Title: ACLY (ATP-citrate synthase), Macaca mulatta [A0A1D5QVG7]

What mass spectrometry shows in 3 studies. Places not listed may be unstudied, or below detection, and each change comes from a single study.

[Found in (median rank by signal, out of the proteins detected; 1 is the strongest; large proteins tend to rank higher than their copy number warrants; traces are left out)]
adrenal gland | #390 of 7100 (1 study)
seminal plasma | #250 of 1600 (1 study)
pancreas | #540 of 5300 (1 study)
hypothalamus | #640 of 6100 (1 study)
pituitary gland | #750 of 7200 (1 study)
thymus | #730 of 6800 (1 study)
aortic arch | #700 of 4800 (1 study)
supramarginal gyrus | #870 of 6200 (1 study)
spleen | #900 of 6400 (1 study)
thyroid gland | #800 of 5000 (1 study)
fallopian tube | #920 of 6400 (1 study)
entorhinal cortex | #440 of 1300 (1 study)
hippocampus | #970 of 5800 (1 study)
superior temporal gyrus | #1000 of 6000 (1 study)
carotid artery | #890 of 4500 (1 study)
ovary | #910 of 4400 (1 study)
dorsolateral prefrontal cortex | #460 of 1100 (1 study)
lung | #1100 of 6200 (1 study)
stomach | #1200 of 6600 (1 study)
primary visual cortex | #510 of 1200 (1 study)
frontal pole | #1300 of 6000 (1 study)
facial skin | #980 of 3400 (1 study)
kidney | #1300 of 5900 (1 study)
cecum | #1400 of 6500 (1 study)
skin of back | #1400 of 5300 (1 study)
ileocecum | #1400 of 5300 (1 study)
femoral vein | #1300 of 3300 (1 study)
duodenum | #1800 of 5900 (1 study)
femoral artery | #1400 of 3500 (1 study)
uterus | #1800 of 4800 (1 study)
liver | #3000 of 4900 (1 study)

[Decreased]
elderly (23-27 years) vs juvenile (3 years) [ovary of female rhesus macaques]: 1.9-fold (n=4)